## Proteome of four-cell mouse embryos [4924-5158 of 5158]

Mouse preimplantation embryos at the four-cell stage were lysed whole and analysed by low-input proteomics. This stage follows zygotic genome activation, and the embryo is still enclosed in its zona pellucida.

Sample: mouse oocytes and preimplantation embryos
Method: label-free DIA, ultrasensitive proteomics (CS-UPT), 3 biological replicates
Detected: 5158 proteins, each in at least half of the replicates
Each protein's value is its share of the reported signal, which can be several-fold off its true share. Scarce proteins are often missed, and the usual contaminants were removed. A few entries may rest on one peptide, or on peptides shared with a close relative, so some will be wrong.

Gene,Name,Abundance (ppm),Found in
Ostm1,Osteopetrosis-associated transmembrane protein 1,4,3/3
Nat9,Alpha/beta-tubulin-N-acetyltransferase 9,4,3/3
Slc7a8,Large neutral amino acids transporter small subunit 2,4,3/3
Gpatch2,G patch domain-containing protein 2,4,3/3
Phf8,Histone lysine demethylase PHF8,3.9,3/3
Taf5,Transcription initiation factor TFIID subunit 5,3.9,2/3
Sidt1,SID1 transmembrane family member 1,3.9,3/3
Tti1,TELO2-interacting protein 1 homolog,3.9,3/3
Sgo2a,Shugoshin 2A,3.9,2/3
Brdt,Bromodomain testis-specific protein,3.9,3/3
Sec23b,Protein transport protein Sec23B,3.9,2/3
Glg1,Golgi apparatus protein 1,3.9,3/3
Actr8,Actin-related protein 8,3.9,2/3
Ppfia3,Liprin-alpha-3,3.9,2/3
Mgmt,Methylated-DNA--protein-cysteine methyltransferase,3.9,2/3
Pef1,Peflin,3.9,3/3
Zc3h13,Zinc finger CCCH domain-containing protein 13,3.8,2/3
Ube2d1,Ubiquitin-conjugating enzyme E2 D1,3.8,2/3
Sdhaf1,"Succinate dehydrogenase assembly factor 1, mitochondrial",3.8,3/3
Ppp1r12c,Protein phosphatase 1 regulatory subunit 12C,3.8,2/3
Sap25,Histone deacetylase complex subunit SAP25,3.8,2/3
Mzt2,Mitotic-spindle organizing protein 2,3.8,3/3
B3glct,"Beta-1,3-glucosyltransferase",3.8,3/3
Tab2,TGF-beta-activated kinase 1 and MAP3K7-binding protein 2,3.7,2/3
Rpl22l1,Ribosomal protein eL22-like 1,3.7,2/3
Noc3l,Nucleolar complex protein 3 homolog,3.7,3/3
Ntaq1,Protein N-terminal glutamine amidohydrolase,3.7,2/3
Gli3,Transcriptional activator GLI3,3.7,3/3
Zfr,Zinc finger RNA-binding protein,3.7,3/3
Polr3f,DNA-directed RNA polymerase III subunit RPC6,3.7,2/3
Bckdha,"2-oxoisovalerate dehydrogenase subunit alpha, mitochondrial",3.6,3/3
Naa40,N-alpha-acetyltransferase 40,3.6,3/3
Rnf111,E3 ubiquitin-protein ligase Arkadia,3.6,2/3
Tk1,"Thymidine kinase, cytosolic",3.6,3/3
Ccnb2,G2/mitotic-specific cyclin-B2,3.6,2/3
Tent4b,Terminal nucleotidyltransferase 4B,3.6,2/3
Ckap2l,Cytoskeleton-associated protein 2-like,3.6,3/3
Edem2,ER degradation-enhancing alpha-mannosidase-like protein 2,3.6,3/3
Ints14,Integrator complex subunit 14,3.6,3/3
Bcas1,Breast carcinoma-amplified sequence 1 homolog,3.6,2/3
Asap2,"Arf-GAP with SH3 domain, ANK repeat and PH domain-containing protein 2",3.5,3/3
Hcn4,Potassium/sodium hyperpolarization-activated cyclic nucleotide-gated channel 4,3.5,3/3
Cpd,Carboxypeptidase D,3.5,3/3
Stk35,Serine/threonine-protein kinase 35,3.5,2/3
Prkci,Protein kinase C iota type,3.5,3/3
Mvb12a,Multivesicular body subunit 12A,3.5,2/3
Wipf1,WAS/WASL-interacting protein family member 1,3.5,3/3
Snap91,Clathrin coat assembly protein AP180,3.4,2/3
Thoc7,THO complex subunit 7 homolog,3.4,2/3
Rfesd,Rieske domain-containing protein,3.4,3/3
Arfgef3,Brefeldin A-inhibited guanine nucleotide-exchange protein 3,3.4,2/3
Uri1,Unconventional prefoldin RPB5 interactor,3.4,2/3
Ska1,SKA complex subunit 1,3.4,3/3
Papola,Poly(A) polymerase alpha,3.4,2/3
P01670,Ig kappa chain V-III region PC 6684,3.4,2/3
Scpep1,Retinoid-inducible serine carboxypeptidase,3.3,2/3
Trmt61a,tRNA (adenine(58)-N(1))-methyltransferase catalytic subunit TRMT61A,3.3,2/3
Rgs3,Regulator of G-protein signaling 3,3.3,3/3
Glipr2,Golgi-associated plant pathogenesis-related protein 1,3.3,3/3
Rbm33,RNA-binding protein 33,3.3,2/3
Gpatch8,G patch domain-containing protein 8,3.3,2/3
Bcr,Breakpoint cluster region protein,3.3,3/3
Lgals1,Galectin-1,3.3,2/3
Znf330,Zinc finger protein 330,3.3,3/3
Mtfmt,"Methionyl-tRNA formyltransferase, mitochondrial",3.3,2/3
Grtp1,Growth hormone-regulated TBC protein 1,3.3,2/3
Ddx49,Probable ATP-dependent RNA helicase DDX49,3.3,3/3
Rab13,Ras-related protein Rab-13,3.2,2/3
Phax,Phosphorylated adapter RNA export protein,3.2,2/3
Snip1,Smad nuclear-interacting protein 1,3.2,3/3
Q922M7,Ashwin,3.2,3/3
Nt5c3a,Cytosolic 5'-nucleotidase 3A,3.1,2/3
Sfxn2,Sideroflexin-2,3.1,2/3
Rpap2,Putative RNA polymerase II subunit B1 CTD phosphatase Rpap2,3.1,3/3
Utp23,rRNA-processing protein UTP23 homolog,3.1,2/3
Eapp,E2F-associated phosphoprotein,3.1,3/3
Enah,Protein enabled homolog,3.1,2/3
Qtrt1,Queuine tRNA-ribosyltransferase catalytic subunit 1,3.1,2/3
Rsrc1,Serine/Arginine-related protein 53,3.1,3/3
Sap30,Histone deacetylase complex subunit SAP30,3.1,2/3
Pxk,PX domain-containing protein kinase-like protein,3.1,2/3
Pou2f1,"POU domain, class 2, transcription factor 1",3.1,3/3
Zfyve26,Zinc finger FYVE domain-containing protein 26,3.1,3/3
Cnot4,CCR4-NOT transcription complex subunit 4,3,2/3
Khnyn,Protein KHNYN,3,3/3
Myo1e,Unconventional myosin-Ie,3,3/3
Klc3,Kinesin light chain 3,3,3/3
Rngtt,mRNA-capping enzyme,3,3/3
Fhit,Bis(5'-adenosyl)-triphosphatase,2.9,2/3
Ube2q1,Ubiquitin-conjugating enzyme E2 Q1,2.9,2/3
Inpp5d,"Phosphatidylinositol 3,4,5-trisphosphate 5-phosphatase 1",2.9,2/3
Heatr5b,HEAT repeat-containing protein 5B,2.9,3/3
Pum2,Pumilio homolog 2,2.9,3/3
Casp6,Caspase-6,2.9,2/3
Gatad2a,Transcriptional repressor p66 alpha,2.9,3/3
Ppp1r9b,Neurabin-2,2.9,2/3
Nek7,Serine/threonine-protein kinase Nek7,2.9,2/3
Cdh17,Cadherin-17,2.9,3/3
Grk2,Beta-adrenergic receptor kinase 1,2.9,2/3
Phkg2,"Phosphorylase b kinase gamma catalytic chain, liver/testis isoform",2.8,2/3
Znrf2,E3 ubiquitin-protein ligase ZNRF2,2.8,3/3
Arhgap18,Rho GTPase-activating protein 18,2.8,2/3
Plpp6,Polyisoprenoid diphosphate/phosphate phosphohydrolase PLPP6,2.8,3/3
Gne,Bifunctional UDP-N-acetylglucosamine 2-epimerase/N-acetylmannosamine kinase,2.8,2/3
Rad54l2,Helicase ARIP4,2.8,2/3
Ldb1,LIM domain-binding protein 1,2.8,3/3
Mrps35,Small ribosomal subunit protein mS35,2.8,2/3
Tspan7,Tetraspanin-7,2.8,3/3
Rcor2,REST corepressor 2,2.8,2/3
Emc4,ER membrane protein complex subunit 4,2.7,2/3
Notch2,Neurogenic locus notch homolog protein 2,2.7,3/3
Usp1,Ubiquitin carboxyl-terminal hydrolase 1,2.7,2/3
Mpp1,55 kDa erythrocyte membrane protein,2.7,2/3
S100a16,Protein S100-A16,2.7,2/3
Gamt,Guanidinoacetate N-methyltransferase,2.7,2/3
Elp4,Elongator complex protein 4,2.7,3/3
Epb41l4b,Band 4.1-like protein 4B,2.7,3/3
Chchd1,Small ribosomal subunit protein mS37,2.7,3/3
Gas2l3,GAS2-like protein 3,2.6,2/3
Gtf3c1,General transcription factor 3C polypeptide 1,2.6,2/3
Saysd1,SAYSvFN domain-containing protein 1,2.6,2/3
Bud31,Protein BUD31 homolog,2.6,2/3
Fchsd2,F-BAR and double SH3 domains protein 2,2.6,2/3
Col7a1,Collagen alpha-1(VII) chain,2.6,2/3
Tefm,"Transcription elongation factor, mitochondrial",2.5,2/3
Limd1,LIM domain-containing protein 1,2.5,3/3
Timm10b,Mitochondrial import inner membrane translocase subunit Tim10 B,2.5,2/3
Dnaaf9,Dynein axonemal assembly factor 9,2.5,3/3
Abhd17b,Alpha/beta hydrolase domain-containing protein 17B,2.5,2/3
Nrxn1,Neurexin-1-beta,2.5,2/3
Igf1r,Insulin-like growth factor 1 receptor,2.5,3/3
Mrpl20,Large ribosomal subunit protein bL20m,2.4,3/3
Dlg5,Disks large homolog 5,2.4,2/3
Blm,RecQ-like DNA helicase BLM,2.4,2/3
Svip,Small VCP/p97-interacting protein,2.4,2/3
Uevld,Ubiquitin-conjugating enzyme E2 variant 3,2.4,2/3
Klc4,Kinesin light chain 4,2.4,3/3
Ripk2,Receptor-interacting serine/threonine-protein kinase 2,2.4,3/3
Aup1,Lipid droplet-regulating VLDL assembly factor AUP1,2.4,2/3
Pdrg1,p53 and DNA damage-regulated protein 1,2.4,2/3
Nol8,Nucleolar protein 8,2.4,2/3
Ptk7,Inactive tyrosine-protein kinase 7,2.3,2/3
Tut7,Terminal uridylyltransferase 7,2.3,2/3
Fbxo32,F-box only protein 32,2.3,2/3
Btc,Probetacellulin,2.3,2/3
Nabp1,SOSS complex subunit B2,2.3,3/3
Rad51ap1,RAD51-associated protein 1,2.3,2/3
Eif4ebp1,Eukaryotic translation initiation factor 4E-binding protein 1,2.3,2/3
Ptprj,Receptor-type tyrosine-protein phosphatase eta,2.3,3/3
Commd1,COMM domain-containing protein 1,2.3,2/3
Hook2,Protein Hook homolog 2,2.3,2/3
Folr1,Folate receptor alpha,2.3,2/3
Marf1,Meiosis regulator and mRNA stability factor 1,2.3,2/3
Dnajc17,DnaJ homolog subfamily C member 17,2.3,3/3
Orc5,Origin recognition complex subunit 5,2.2,2/3
Slc18a2,Synaptic vesicular amine transporter,2.2,2/3
Mansc1,MANSC domain-containing protein 1,2.2,2/3
Arl15,ADP-ribosylation factor-like protein 15,2.2,3/3
Prim1,DNA primase small subunit,2.2,2/3
Ormdl1/Ormdl2,ORM1-like protein 1,2.2,3/3
Pkn1,Serine/threonine-protein kinase N1,2.2,2/3
TCAIM,"T-cell activation inhibitor, mitochondrial",2.2,3/3
Smg5,Nonsense-mediated mRNA decay factor SMG5,2.2,2/3
Kmt2c,Histone-lysine N-methyltransferase 2C,2.2,2/3
Rtf2,Replication termination factor 2,2.1,3/3
C2cd3,C2 domain-containing protein 3,2.1,2/3
Tp53bp2,Apoptosis-stimulating of p53 protein 2,2.1,2/3
Gstp2,Glutathione S-transferase P 2,2.1,2/3
Mak16,Protein MAK16 homolog,2,2/3
Limd2,LIM domain-containing protein 2,2,3/3
Taf1,Transcription initiation factor TFIID subunit 1,2,2/3
Fnip1,Folliculin-interacting protein 1,1.9,2/3
Aen,Apoptosis-enhancing nuclease,1.9,3/3
Hmgn2,Non-histone chromosomal protein HMG-17,1.9,2/3
Coq8b,"Atypical kinase COQ8B, mitochondrial",1.9,2/3
Tmco6,Transmembrane and coiled-coil domain-containing protein 6,1.9,3/3
Dhx33,ATP-dependent RNA helicase DHX33,1.8,2/3
Gpr68,G-protein coupled receptor 68,1.8,2/3
Ndufb1,NADH dehydrogenase [ubiquinone] 1 beta subcomplex subunit 1,1.8,3/3
Zwint,Outer kinetochore KNL1 complex subunit ZWINT,1.8,2/3
Plekhg5,Pleckstrin homology domain-containing family G member 5,1.8,3/3
Med31,Mediator of RNA polymerase II transcription subunit 31,1.8,3/3
Nedd4l,E3 ubiquitin-protein ligase NEDD4-like,1.8,2/3
Ttf1,Transcription termination factor 1,1.8,2/3
Zrsr2,U2 small nuclear ribonucleoprotein auxiliary factor 35 kDa subunit-related protein 2,1.8,3/3
Cenps,Centromere protein S,1.8,3/3
Dguok,"Deoxyguanosine kinase, mitochondrial",1.7,2/3
Smtn,Smoothelin,1.7,2/3
Paxip1,PAX-interacting protein 1,1.7,2/3
Hmox1,Heme oxygenase 1,1.7,2/3
Mrpl44,Large ribosomal subunit protein mL44,1.7,2/3
Gkap1,G kinase-anchoring protein 1,1.6,2/3
Smn1,Survival motor neuron protein,1.6,3/3
Cdca2,Cell division cycle-associated protein 2,1.6,2/3
Nkrf,NF-kappa-B-repressing factor,1.6,2/3
Palb2,Partner and localizer of BRCA2,1.6,2/3
Slc25a38,Mitochondrial glycine transporter,1.5,2/3
Vps37a,Vacuolar protein sorting-associated protein 37A,1.5,3/3
Slc6a7,Sodium-dependent proline transporter,1.5,2/3
Palm,Paralemmin-1,1.5,3/3
Timm22,Mitochondrial import inner membrane translocase subunit Tim22,1.5,2/3
Abi2,Abl interactor 2,1.5,2/3
Brwd3,Bromodomain and WD repeat-containing protein 3,1.5,2/3
Vnn1,Pantetheinase,1.5,2/3
Asah1,Acid ceramidase,1.4,2/3
Tpp1,Tripeptidyl-peptidase 1,1.4,2/3
Gata4,Transcription factor GATA-4,1.4,2/3
Mfsd9,Major facilitator superfamily domain-containing protein 9,1.4,3/3
Peak1,Inactive tyrosine-protein kinase PEAK1,1.4,2/3
Nubp1,Cytosolic Fe-S cluster assembly factor NUBP1,1.3,2/3
Prrc1,Protein PRRC1,1.3,2/3
Aldh18a1,Delta-1-pyrroline-5-carboxylate synthase,1.3,2/3
Cmss1,Protein CMSS1,1.3,2/3
Srek1ip1,Protein SREK1IP1,1.2,2/3
Ttll4,Tubulin monoglutamylase TTLL4,1.2,2/3
Timm13,Mitochondrial import inner membrane translocase subunit Tim13,1.2,2/3
Cfap20,Cilia- and flagella-associated protein 20,1.2,2/3
Actr6,Actin-related protein 6,1.2,2/3
Ilrun,Protein ILRUN,1.2,2/3
Stat2,Signal transducer and activator of transcription 2,1.1,2/3
Zmym2,Zinc finger MYM-type protein 2,1,2/3
Cdc123,Translation initiation factor eIF2 assembly protein,1,2/3
Rpusd2,Pseudouridylate synthase RPUSD2,1,3/3
Lage3,EKC/KEOPS complex subunit Lage3,0.94,2/3
D1Pas1,Putative ATP-dependent RNA helicase Pl10,0.92,2/3
Lims1,LIM and senescent cell antigen-like-containing domain protein 1,0.89,2/3
Tmem186,Transmembrane protein 186,0.87,2/3
Rbm4,RNA-binding protein 4,0.83,2/3
Smim12,Small integral membrane protein 12,0.7,2/3
Crbn,Protein cereblon,0.69,2/3
Atxn10,Ataxin-10,0.68,2/3
Nfx1,Transcriptional repressor NF-X1,0.51,2/3
Yes1,Tyrosine-protein kinase Yes,0.48,2/3
Nt5m,"5'(3')-deoxyribonucleotidase, mitochondrial",0.43,2/3
Pawr,PRKC apoptosis WT1 regulator protein,0.18,2/3